# krt18-a Keratin, type I cytoskeletal 18-A, Xenopus laevis [P08802]

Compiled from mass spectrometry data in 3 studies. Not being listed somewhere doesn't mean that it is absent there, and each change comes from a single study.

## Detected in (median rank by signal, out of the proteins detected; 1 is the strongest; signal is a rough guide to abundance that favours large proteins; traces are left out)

- oocytes — rank 3100 of 5100 (1 study)

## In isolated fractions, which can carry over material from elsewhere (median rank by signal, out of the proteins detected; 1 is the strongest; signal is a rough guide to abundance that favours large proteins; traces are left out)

- egg extract, sucrose gradient fraction — rank 83 of 2000 (1 study)
- egg extract, chromatin — rank 75 of 460 (1 study)